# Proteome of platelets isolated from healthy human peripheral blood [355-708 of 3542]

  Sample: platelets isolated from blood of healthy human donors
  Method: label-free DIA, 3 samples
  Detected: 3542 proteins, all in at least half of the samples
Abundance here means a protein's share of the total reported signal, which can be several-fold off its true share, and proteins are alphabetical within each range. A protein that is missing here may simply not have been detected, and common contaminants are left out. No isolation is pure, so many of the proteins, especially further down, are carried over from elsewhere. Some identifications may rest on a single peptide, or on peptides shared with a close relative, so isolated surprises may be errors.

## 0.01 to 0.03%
gene_name	description	annotated_in
A1BG	Alpha-1B-glycoprotein	secreted
A2M	Alpha-2-macroglobulin	secreted
ABHD14B	Putative protein-lysine deacylase ABHD14B	cytoplasm and nucleus
ABHD16A	Phosphatidylserine lipase ABHD16A	membrane
ABI1	Abl interactor 1	cytoplasm and nucleus
ABRACL	Costars family protein ABRACL	
ABTB3	Ankyrin repeat- and BTB/POZ domain-containing protein 3	membrane
ACAT2	Acetyl-CoA acetyltransferase, cytosolic	cytoplasm and cytosol
ACO2	Aconitate hydratase, mitochondrial	mitochondrion
ACOT7	Cytosolic acyl coenzyme A thioester hydrolase	cytoplasm and cytosol
ACOX1	Peroxisomal acyl-coenzyme A oxidase 1	peroxisome
ACP1	Low molecular weight phosphotyrosine protein phosphatase	cytoplasm
ACTR1A	Alpha-centractin	cytoplasm and cytoskeleton
ACTRT1	Actin-related protein T1	cytoplasm and cytoskeleton
ADAM10	Disintegrin and metalloproteinase domain-containing protein 10	cell membrane and Golgi
AHCY	Adenosylhomocysteinase	cytoplasm and melanosome
AKR1A1	Aldo-keto reductase family 1 member A1	cytoplasm and cytosol
AKR1B1	Aldo-keto reductase family 1 member B1	cytoplasm
AKR7A2	Aflatoxin B1 aldehyde reductase member 2	mitochondrion and Golgi
ALDH1A1	Aldehyde dehydrogenase 1A1	cytoplasm and cytosol
ALOX12	Polyunsaturated fatty acid lipoxygenase ALOX12	cytoplasm and cytosol
ANTXR1	Anthrax toxin receptor 1	cell membrane and cell projection
ANXA11	Annexin A11	cytoplasm and melanosome
ANXA3	Annexin A3	
ANXA7	Annexin A7	
AP1B1	AP-1 complex subunit beta-1	Golgi and cytoplasmic vesicle
AP1M1	AP-1 complex subunit mu-1	Golgi and cytoplasmic vesicle
AP1S2	AP-1 complex subunit sigma-2	Golgi and cytoplasmic vesicle membrane
AP2B1	AP-2 complex subunit beta	cell membrane and membrane
APOB	Apolipoprotein B-100	cytoplasm and secreted
APOH	Beta-2-glycoprotein 1	secreted
APRT	Adenine phosphoribosyltransferase	cytoplasm
ARF3	ADP-ribosylation factor 3	Golgi and cytoplasm
ARFIP1	Arfaptin-1	Golgi
ARHGAP45	Rho GTPase-activating protein 45	cytoplasm and cell projection
ARHGDIA	Rho GDP-dissociation inhibitor 1	cytoplasm
ARPC5L	Actin-related protein 2/3 complex subunit 5-like protein	cytoplasm and cytoskeleton
ARRB1	Beta-arrestin-1	cytoplasm and nucleus
ATL3	Atlastin-3	endoplasmic reticulum
ATP13A1	Endoplasmic reticulum transmembrane helix translocase	endoplasmic reticulum
ATP2A3	Sarcoplasmic/endoplasmic reticulum calcium ATPase 3	nucleus and endoplasmic reticulum
ATP5ME	ATP synthase F(0) complex subunit e, mitochondrial	mitochondrion
ATP6V0A1	V-type proton ATPase 116 kDa subunit a 1	cytoplasmic vesicle and clathrin-coated vesicle membrane
ATP6V1A	V-type proton ATPase catalytic subunit A	cytoplasm and cytosol
BID	BH3-interacting domain death agonist	cytoplasm and mitochondrion
BIN2	Bridging integrator 2	cytoplasm and cell projection
BLVRB	Flavin reductase (NADPH)	cytoplasm
BRK1	Protein BRICK1	cytoplasm and cytoskeleton
BTK	Tyrosine-protein kinase BTK	cytoplasm and cell membrane
BTN3A1	Butyrophilin subfamily 3 member A1	cell membrane
C9	Complement component C9	secreted and target cell membrane
CAD	Multifunctional protein CAD	cytoplasm and nucleus
CAND1	Cullin-associated NEDD8-dissociated protein 1	cytoplasm and nucleus
CAPNS1	Calpain small subunit 1	cytoplasm and cell membrane
CASS4	Cas scaffolding protein family member 4	cytoplasm and cytoskeleton
CCT2	T-complex protein 1 subunit beta	cytoplasm
CCT3	T-complex protein 1 subunit gamma	cytoplasm
CCT7	T-complex protein 1 subunit eta	cytoplasm
CD226	CD226 antigen	cell membrane
CD40	Tumor necrosis factor receptor superfamily member 5	cell membrane and secreted
CD46	Membrane cofactor protein	cytoplasmic vesicle and secretory vesicle
CDC42	Cell division control protein 42 homolog	cell membrane and cytoplasm
CDK5	Cyclin-dependent kinase 5	cytoplasm and nucleus
CFH	Complement factor H	secreted
CHMP2A	Charged multivesicular body protein 2a	late endosome membrane and nucleus
CISD2	CDGSH iron-sulfur domain-containing protein 2	endoplasmic reticulum and mitochondrion
CLIP2	CAP-Gly domain-containing linker protein 2	cytoplasm and cytoskeleton
CLTA	Clathrin light chain A	cytoplasmic vesicle membrane and membrane
CLTB	Clathrin light chain B	cytoplasmic vesicle membrane and membrane
CMTM3	CKLF-like MARVEL transmembrane domain-containing protein 3	membrane
CMTM6	CKLF-like MARVEL transmembrane domain-containing protein 6	cell membrane and early endosome membrane
CORO1C	Coronin-1C	cell membrane and cell projection
COX4I1	Cytochrome c oxidase subunit 4 isoform 1, mitochondrial	mitochondrion
COX5A	Cytochrome c oxidase subunit 5A, mitochondrial	mitochondrion
COX6C	Cytochrome c oxidase subunit 6C	mitochondrion
CP	Ceruloplasmin	secreted
CPAP	Centrosomal P4.1-associated protein	cytoplasm and cytoskeleton
CRLF3	Cytokine receptor-like factor 3	cytoplasm
CS	Citrate synthase, mitochondrial	mitochondrion
CSK	Tyrosine-protein kinase CSK	cytoplasm and cell membrane
CYB5R3	NADH-cytochrome b5 reductase 3	endoplasmic reticulum and mitochondrion
CYFIP1	Cytoplasmic FMR1-interacting protein 1	cytoplasm and perinuclear region
DARS1	Aspartate--tRNA ligase, cytoplasmic	cytoplasm and cytosol
DCTN4	Dynactin subunit 4	cytoplasm and cytoskeleton
DDOST	Dolichyl-diphosphooligosaccharide--protein glycosyltransferase 48 kDa subunit	endoplasmic reticulum
DDX3X	ATP-dependent RNA helicase DDX3X	cell membrane and nucleus
DECR1	2,4-dienoyl-CoA reductase [(3E)-enoyl-CoA-producing], mitochondrial	mitochondrion
DENND2C	DENN domain-containing protein 2C	
DERA	Deoxyribose-phosphate aldolase	cytoplasm and cytoplasmic granule
DMAC1	Distal membrane-arm assembly complex protein 1	mitochondrion
DMTN	Dematin	cytoplasm and cytosol
DNM1L	Dynamin-1-like protein	cytoplasm and cytosol
DNM2	Dynamin-2	cytoplasm and cytoskeleton
DNM3	Dynamin-3	cytoplasm and cytoskeleton
DOK2	Docking protein 2	
EBP	3-beta-hydroxysteroid-Delta(8),Delta(7)-isomerase	endoplasmic reticulum and nucleus
EEF1B2	Elongation factor 1-beta	
EEF1D	Elongation factor 1-delta	nucleus
EEF2	Elongation factor 2	cytoplasm and nucleus
EFR3A	Protein EFR3 homolog A	cell membrane and cytoplasm
EHD4	EH domain-containing protein 4	early endosome membrane and recycling endosome membrane
EIF2S1	Eukaryotic translation initiation factor 2 subunit 1	cytoplasm and stress granule
EIF3I	Eukaryotic translation initiation factor 3 subunit I	cytoplasm
EIF4E	Eukaryotic translation initiation factor 4E	cytoplasm and p-body
EIF4H	Eukaryotic translation initiation factor 4H	cytoplasm and perinuclear region
ELOB	Elongin-B	nucleus
ENDOD1	Endonuclease domain-containing 1 protein	secreted
EPS15	Epidermal growth factor receptor substrate 15	cytoplasm and cell membrane
ERAP1	Endoplasmic reticulum aminopeptidase 1	endoplasmic reticulum
ERBIN	Erbin	cell junction and hemidesmosome
ERP29	Endoplasmic reticulum resident protein 29	endoplasmic reticulum and melanosome
ERP44	Endoplasmic reticulum resident protein 44	endoplasmic reticulum
ESAM	Endothelial cell-selective adhesion molecule	cell junction and adherens junction
ESYT1	Extended synaptotagmin-1	endoplasmic reticulum and cell membrane
F8A1	40-kDa huntingtin-associated protein	cytoplasm and nucleus
FAM162A	Protein FAM162A	mitochondrion
FCER1G	High affinity immunoglobulin epsilon receptor subunit gamma	cell membrane
FCGR2A	Low affinity immunoglobulin gamma Fc region receptor II-a	cell membrane
FDPS	Farnesyl pyrophosphate synthase	cytoplasm
FDXR	NADPH:adrenodoxin oxidoreductase, mitochondrial	mitochondrion
FLOT2	Flotillin-2	cell membrane and membrane
FN3K	Fructosamine-3-kinase	
FUS/TAF15	RNA-binding protein FUS	nucleus
GAPVD1	GTPase-activating protein and VPS9 domain-containing protein 1	membrane and endosome
GATD3	Glutamine amidotransferase-like class 1 domain-containing protein 3, mitochondrial	mitochondrion
GBE1	1,4-alpha-glucan-branching enzyme	
GC	Vitamin D-binding protein	secreted
GDI1	Rab GDP dissociation inhibitor alpha	cytoplasm and Golgi
GET3	ATPase GET3	cytoplasm and endoplasmic reticulum
GLO1	Lactoylglutathione lyase	
GMFG	Glia maturation factor gamma	
GMPS	GMP synthase [glutamine-hydrolyzing]	cytoplasm and cytosol
GNA13	Guanine nucleotide-binding protein subunit alpha-13	cell membrane and melanosome
GNAS	Guanine nucleotide-binding protein G(s) subunit alpha isoforms short	cell membrane
GNG10	Guanine nucleotide-binding protein G(I)/G(S)/G(O) subunit gamma-10	cell membrane
GNG11	Guanine nucleotide-binding protein G(I)/G(S)/G(O) subunit gamma-11	cell membrane
GPD2	Glycerol-3-phosphate dehydrogenase, mitochondrial	mitochondrion
GRB2	Growth factor receptor-bound protein 2	nucleus and cytoplasm
GSDMD	Gasdermin-D	cytoplasm and cytosol
GSR	Glutathione reductase, mitochondrial	mitochondrion and cytoplasm
GUCY1A1	Guanylate cyclase soluble subunit alpha-1	cytoplasm
HACD4	Very-long-chain (3R)-3-hydroxyacyl-CoA dehydratase 4	endoplasmic reticulum
HADHA	Trifunctional enzyme subunit alpha, mitochondrial	mitochondrion
HADHB	Trifunctional enzyme subunit beta, mitochondrial	mitochondrion and endoplasmic reticulum
HCLS1	Hematopoietic lineage cell-specific protein	membrane and cytoplasm
HDHD2	Haloacid dehalogenase-like hydrolase domain-containing protein 2	
HINT1	Adenosine 5'-monophosphoramidase HINT1	cytoplasm and nucleus
HK1	Hexokinase-1	mitochondrion and cytoplasm
HLA-E	HLA class I histocompatibility antigen, alpha chain E	cell membrane and Golgi
HP	Haptoglobin	secreted
HPSE	Heparanase	lysosome and secreted
HSD17B8	(3R)-3-hydroxyacyl-CoA dehydrogenase	mitochondrion
HSPD1	60 kDa heat shock protein, mitochondrial	mitochondrion
IDH1	Isocitrate dehydrogenase [NADP] cytoplasmic	cytoplasm and cytosol
IDH3A	Isocitrate dehydrogenase [NAD] subunit alpha, mitochondrial	mitochondrion
ITIH4	Inter-alpha-trypsin inhibitor heavy chain H4	secreted
ITPR1	Inositol 1,4,5-trisphosphate-gated calcium channel ITPR1	endoplasmic reticulum and cytoplasmic vesicle
JAK2	Tyrosine-protein kinase JAK2	endomembrane system and cytoplasm
KGD4	Alpha-ketoglutarate dehydrogenase component 4	mitochondrion
KNG1	Kininogen-1	secreted and extracellular space
LAMP1	Lysosome-associated membrane glycoprotein 1	lysosome and endosome membrane
LAP3	Cytosol aminopeptidase	cytoplasm
LARS1	Leucine--tRNA ligase, cytoplasmic	cytoplasm
LCP2	Lymphocyte cytosolic protein 2	cytoplasm
LDAH	Lipid droplet-associated hydrolase	lipid droplet and endoplasmic reticulum
LGALSL	Galectin-related protein	
LHFPL2	LHFPL tetraspan subfamily member 2 protein	membrane
LMAN2	Vesicular integral-membrane protein VIP36	endoplasmic reticulum and Golgi
LPP	Lipoma-preferred partner	nucleus and cytoplasm
LRBA	Lipopolysaccharide-responsive and beige-like anchor protein	cell membrane and endoplasmic reticulum
LRRC59	Leucine-rich repeat-containing protein 59	microsome membrane and endoplasmic reticulum
LRRFIP2	Leucine-rich repeat flightless-interacting protein 2	
LXN	Latexin	cytoplasm
LYPLA1	Acyl-protein thioesterase 1	cytoplasm and cell membrane
MAOB	Amine oxidase [flavin-containing] B	mitochondrion
MAP1S	Microtubule-associated protein 1S	nucleus and cytoplasm
MAPK1	Mitogen-activated protein kinase 1	cytoplasm and cytoskeleton
MBOAT2	Membrane-bound glycerophospholipid O-acyltransferase 2	endoplasmic reticulum
MDH2	Malate dehydrogenase, mitochondrial	mitochondrion
ME2	NAD-dependent malic enzyme, mitochondrial	mitochondrion
MGLL	Monoglyceride lipase	cytoplasm and cytosol
MGST2	Microsomal glutathione S-transferase 2	endoplasmic reticulum and microsome membrane
MINDY1	Ubiquitin carboxyl-terminal hydrolase MINDY-1	
MLEC	Malectin	endoplasmic reticulum
MPIG6B	Megakaryocyte and platelet inhibitory receptor G6b	endoplasmic reticulum and Golgi
MPST	3-mercaptopyruvate sulfurtransferase	cytoplasm and mitochondrion
MT-ATP6	ATP synthase F(0) complex subunit a	mitochondrion
MTOR	Serine/threonine-protein kinase mTOR	lysosome and endoplasmic reticulum
MTPN	Myotrophin	cytoplasm and nucleus
MTX2	Metaxin-2	mitochondrion
MVP	Major vault protein	cytoplasm and nucleus
MYLK	Myosin light chain kinase, smooth muscle	cytoplasm and cell projection
NAPA	Alpha-soluble NSF attachment protein	cell membrane
NDUFB10	NADH dehydrogenase [ubiquinone] 1 beta subcomplex subunit 10	mitochondrion
NDUFS7	NADH dehydrogenase [ubiquinone] iron-sulfur protein 7, mitochondrial	mitochondrion
NDUFV2	NADH dehydrogenase [ubiquinone] flavoprotein 2, mitochondrial	mitochondrion
NLRX1	NLR family member X1	mitochondrion
NRGN	Neurogranin	
NUDT3	Diphosphoinositol polyphosphate phosphohydrolase 1	cytoplasm and nucleus
NUTF2	Nuclear transport factor 2	cytoplasm and cytosol
OSTC	Oligosaccharyltransferase complex subunit OSTC	endoplasmic reticulum and membrane
OSTF1	Osteoclast-stimulating factor 1	cytoplasm
P0DOX7	Immunoglobulin kappa light chain	secreted and cell membrane
P4HB	Protein disulfide-isomerase	endoplasmic reticulum and melanosome
PAFAH1B1	Platelet-activating factor acetylhydrolase IB subunit beta	cytoplasm and cytoskeleton
PAK2	Serine/threonine-protein kinase PAK 2	cytoplasm and nucleus
PARVB	Beta-parvin	cell junction and focal adhesion
PCBP2	Poly(rC)-binding protein 2	nucleus and cytoplasm
PCMT1	Protein-L-isoaspartate(D-aspartate) O-methyltransferase	cytoplasm and cytosol
PCYOX1L	Prenylcysteine oxidase 1-like	secreted
PDCD2L	Programmed cell death protein 2-like	
PEPD	Xaa-Pro dipeptidase	
PFKL	ATP-dependent 6-phosphofructokinase, liver type	cytoplasm
PGAM1	Phosphoglycerate mutase 1	
PGLS	6-phosphogluconolactonase	cytoplasm
PGRMC1	Membrane-associated progesterone receptor component 1	microsome membrane and smooth endoplasmic reticulum membrane
PHB1	Prohibitin 1	mitochondrion and nucleus
PITPNB	Phosphatidylinositol transfer protein beta isoform	Golgi and endoplasmic reticulum
PITPNC1	Cytoplasmic phosphatidylinositol transfer protein 1	cytoplasm
PKHD1L1	Fibrocystin-L	membrane and cell projection
PLAA	Phospholipase A-2-activating protein	nucleus and cytoplasm
PLCH1	1-phosphatidylinositol 4,5-bisphosphate phosphodiesterase eta-1	cytoplasm and membrane
PLS3	Plastin-3	cytoplasm
PMVK	Phosphomevalonate kinase	cytoplasm and cytosol
POTEKP	Putative beta-actin-like protein 3	cytoplasm and cytoskeleton
PPIB	Peptidyl-prolyl cis-trans isomerase B	virion and endoplasmic reticulum
PPIF	Peptidyl-prolyl cis-trans isomerase F, mitochondrial	mitochondrion
PPIL1	Peptidyl-prolyl cis-trans isomerase-like 1	nucleus
PPM1L	Protein phosphatase 1L	membrane
PRDX4	Peroxiredoxin-4	cytoplasm and endoplasmic reticulum
PRKAR2B	cAMP-dependent protein kinase type II-beta regulatory subunit	cytoplasm and cell membrane
PRKCB	Protein kinase C beta type	cytoplasm and nucleus
PRMT5	Protein arginine N-methyltransferase 5	cytoplasm and nucleus
PSAP	Prosaposin	lysosome and secreted
PSMB1	Proteasome subunit beta type-1	cytoplasm and nucleus
PSMB3	Proteasome subunit beta type-3	cytoplasm and nucleus
PSMB6	Proteasome subunit beta type-6	cytoplasm and nucleus
PSMB9	Proteasome subunit beta type-9	cytoplasm and nucleus
PSMC4	26S proteasome regulatory subunit 6B	cytoplasm and nucleus
PSMC6	26S proteasome regulatory subunit 10B	cytoplasm and nucleus
PSMD1	26S proteasome non-ATPase regulatory subunit 1	
PTGES3	Prostaglandin E synthase 3	cytoplasm
PTGS1	Prostaglandin G/H synthase 1	microsome membrane and endoplasmic reticulum
PTPRC	Receptor-type tyrosine-protein phosphatase C	cell membrane and membrane raft
PTTG1IP	Pituitary tumor-transforming gene 1 protein-interacting protein	membrane and cytoplasm
PURB	Transcriptional regulator protein Pur-beta	nucleus
PYGL	Glycogen phosphorylase, liver form	cytoplasm and cytosol
QSOX1	Sulfhydryl oxidase 1	Golgi and secreted
RAB1B	Ras-related protein Rab-1B	cytoplasm and membrane
RAB2A	Ras-related protein Rab-2A	endoplasmic reticulum and melanosome
RAB4B	Ras-related protein Rab-4B	cell membrane and early endosome membrane
RAB5A	Ras-related protein Rab-5A	cell membrane and early endosome membrane
RAB5C	Ras-related protein Rab-5C	cell membrane and early endosome membrane
RAC2	Ras-related C3 botulinum toxin substrate 2	cytoplasm
RAP1GAP2	Rap1 GTPase-activating protein 2	cytoplasm and perinuclear region
RASA3	Ras GTPase-activating protein 3	cell membrane
RASGRP2	RAS guanyl-releasing protein 2	cytoplasm and cytosol
RDH11	Retinol dehydrogenase 11	endoplasmic reticulum
RDH14	Retinol dehydrogenase 14	
RGS18	Regulator of G-protein signaling 18	cytoplasm
RHOG	Rho-related GTP-binding protein RhoG	cell membrane
RP2	Protein XRP2	cell membrane and cell projection
RPIA	Ribose-5-phosphate isomerase	
RRAS	Ras-related protein R-Ras	cell membrane
RTCA	RNA 3'-terminal phosphate cyclase	nucleus and nucleoplasm
RTCB	RNA-splicing ligase RtcB homolog	nucleus and cytoplasm
RUFY1	RUN and FYVE domain-containing protein 1	early endosome membrane
RUVBL2	RuvB-like 2	nucleus and nucleoplasm
SACM1L	Phosphatidylinositol-3-phosphatase SAC1	endoplasmic reticulum and Golgi
SAR1A	Small COPII coat GTPase SAR1A	endoplasmic reticulum and Golgi
SARS1	Serine--tRNA ligase, cytoplasmic	cytoplasm and nucleus
SCAMP4	Secretory carrier-associated membrane protein 4	membrane
SCCPDH	Saccharopine dehydrogenase-like oxidoreductase	
SEC13	Protein SEC13 homolog	cytoplasmic vesicle and copii-coated vesicle membrane
SELENOP	Selenoprotein P	secreted
SELP	P-selectin	cell membrane
SEPTIN2	Septin-2	cytoplasm and cytoskeleton
SEPTIN9	Septin-9	cytoplasm and cytoskeleton
SERPINC1	Antithrombin-III	secreted and extracellular space
SH3BGRL	Adapter SH3BGRL	cytoplasm and cytosol
SH3BGRL3	SH3 domain-binding glutamic acid-rich-like protein 3	cytoplasm and cytosol
SH3GL1	Endophilin-A2	cytoplasm and early endosome membrane
SKAP2	Src kinase-associated phosphoprotein 2	cytoplasm
SLC2A1	Solute carrier family 2, facilitated glucose transporter member 1	cell membrane and melanosome
SLC35D3	Solute carrier family 35 member D3	cytoplasmic vesicle and secretory vesicle
SLC4A1	Band 3 anion transport protein	cell membrane and basolateral cell membrane
SND1	Staphylococcal nuclease domain-containing protein 1	cytoplasm and nucleus
SNF8	Vacuolar-sorting protein SNF8	cytoplasm and endosome membrane
SNX3	Sorting nexin-3	early endosome and cytoplasmic vesicle
SOD2	Superoxide dismutase [Mn], mitochondrial	mitochondrion
SPARC	SPARC	secreted and extracellular space
SPTA1	Spectrin alpha chain, erythrocytic 1	cytoplasm and cytoskeleton
SPTAN1	Spectrin alpha chain, non-erythrocytic 1	cytoplasm and cytoskeleton
SPTB	Spectrin beta chain, erythrocytic	cytoplasm and cytoskeleton
SRGN	Serglycin	cytoplasmic granule and cytolytic granule
SRI	Sorcin	cytoplasm and sarcoplasmic reticulum membrane
STAT1	Signal transducer and activator of transcription 1-alpha/beta	cytoplasm and nucleus
STAT5A	Signal transducer and activator of transcription 5A	cytoplasm and nucleus
STEAP3	Metalloreductase STEAP3	endosome membrane
STIP1	Stress-induced-phosphoprotein 1	cytoplasm and nucleus
STK10	Serine/threonine-protein kinase 10	cell membrane
STK24	Serine/threonine-protein kinase 24	cytoplasm and nucleus
STK38	Serine/threonine-protein kinase 38	nucleus and cytoplasm
STX11	Syntaxin-11	membrane and Golgi
STXBP3	Syntaxin-binding protein 3	cytoplasm and cytosol
SULT1A1	Sulfotransferase 1A1	cytoplasm
SULT1A3/SULT1A4	Sulfotransferase 1A3	cytoplasm
SURF4	Surfeit locus protein 4	endoplasmic reticulum and Golgi
TALDO1	Transaldolase	nucleus and cytoplasm
TAP1	Antigen peptide transporter 1	endoplasmic reticulum
TBC1D2B	TBC1 domain family member 2B	early endosome
TBCB	Tubulin-folding cofactor B	cytoplasm and cytoskeleton
TFG	Protein TFG	endoplasmic reticulum
TGFB1	Transforming growth factor beta-1 proprotein	secreted and extracellular space
TKFC	Triokinase/FMN cyclase	
TMED1	Transmembrane emp24 domain-containing protein 1	cell membrane and endoplasmic reticulum
TMED4	Transmembrane emp24 domain-containing protein 4	endoplasmic reticulum
TMED9	Transmembrane emp24 domain-containing protein 9	endoplasmic reticulum and Golgi
TMEM123	Porimin	membrane
TMEM63A	Mechanosensitive cation channel TMEM63A	lysosome and early endosome membrane
TMSB15A/TMSB15B	Thymosin beta-15A	cytoplasm and cytoskeleton
TNIK	TRAF2 and NCK-interacting protein kinase	nucleus and cytoplasm
TPM1	Tropomyosin alpha-1 chain	cytoplasm and cytoskeleton
TREML1	Trem-like transcript 1 protein	cell membrane and cytoplasm
TSG101	Tumor susceptibility gene 101 protein	cytoplasm and early endosome membrane
TUBA1C	Tubulin alpha-1C chain	cytoplasm and cytoskeleton
TUBA8	Tubulin alpha-8 chain	cytoplasm and cytoskeleton
TUFM	Elongation factor Tu, mitochondrial	mitochondrion
TXN	Thioredoxin	nucleus and cytoplasm
TXNDC17	Thioredoxin domain-containing protein 17	cytoplasm
UBA1	Ubiquitin-like modifier-activating enzyme 1	cytoplasm and mitochondrion
UBA3	NEDD8-activating enzyme E1 catalytic subunit	
UBB/UBC/RPS27A/…	Polyubiquitin-B	cytoplasm and nucleus
UBE2D3/UBE2D2	Ubiquitin-conjugating enzyme E2 D3	cell membrane and endosome membrane
UBE2L3	Ubiquitin-conjugating enzyme E2 L3	nucleus and cytoplasm
UBE2M	NEDD8-conjugating enzyme Ubc12	
UNC45A	Protein unc-45 homolog A	cytoplasm and perinuclear region
UPF1	Regulator of nonsense transcripts 1	cytoplasm and p-body
USP4	Ubiquitin carboxyl-terminal hydrolase 4	cytoplasm and nucleus
USP47	Ubiquitin carboxyl-terminal hydrolase 47	cytoplasm
VDAC2	Non-selective voltage-gated ion channel VDAC2	mitochondrion and membrane
VDAC3	Non-selective voltage-gated ion channel VDAC3	mitochondrion and membrane
VKORC1L1	Vitamin K epoxide reductase complex subunit 1-like protein 1	endoplasmic reticulum
VPS13A	Intermembrane lipid transfer protein VPS13A	mitochondrion and endoplasmic reticulum
VPS26B	Vacuolar protein sorting-associated protein 26B	cytoplasm and membrane
VPS35	Vacuolar protein sorting-associated protein 35	cytoplasm and membrane
VPS4A	Vacuolar protein sorting-associated protein 4A	late endosome membrane and midbody
WDR13	WD repeat-containing protein 13	nucleus
WIPF1	WAS/WASL-interacting protein family member 1	cytoplasmic vesicle and cytoplasm
WNK4/WNK1/WNK2	Serine/threonine-protein kinase WNK4	cell junction and tight junction
XPO1	Exportin-1	cytoplasm and nucleus
YWHAH	14-3-3 protein eta	
YWHAQ	14-3-3 protein theta	cytoplasm
ZNF185	Zinc finger protein 185	cytoplasm and cytoskeleton